## Annexin (LOC100723623) in Cavia porcellus

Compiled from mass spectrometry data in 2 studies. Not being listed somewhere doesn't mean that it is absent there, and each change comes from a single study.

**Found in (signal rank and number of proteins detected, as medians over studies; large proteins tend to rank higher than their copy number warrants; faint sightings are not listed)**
sclera | #150 of 6100 (1 study)
choroid | #260 of 6700 (1 study)
cochlea | #500 of 1300 (1 study)